Title: Protein unc-79 homolog (UNC79) in Homo sapiens [Q9P2D8]

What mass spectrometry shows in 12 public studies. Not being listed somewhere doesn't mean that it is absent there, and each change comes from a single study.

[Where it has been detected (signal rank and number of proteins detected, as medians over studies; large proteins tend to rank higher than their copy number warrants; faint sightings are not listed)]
- VL-17A cells [rank 2600 of 6100 (1 study)]
- liver spheroids [rank 2600 of 5900 (1 study)]
- gastric cancer cell lines [rank 3000 of 7500 (1 study)]
- skin-derived mast cells [rank 2300 of 4100 (1 study)]
- HMC3 cells [rank 3300 of 8200 (1 study)]
- iPSC-derived cardiomyocytes [rank 4100 of 6000 (1 study)]
- A549 cells [rank 5100 of 8700 (2 studies, 3700 to 6400)]
- melanoma [rank 4800 of 7300 (1 study)]
- prefrontal cortex [rank 5900 of 8500 (1 study)]

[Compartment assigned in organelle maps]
- nucleus (UniProt gives cell membrane) [NCI-H2009 cells]

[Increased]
- RMC-7977 (168 h) vs DMSO, in human PANC-1 pancreatic cancer cells: quantified only in RASi 168 h (n=3)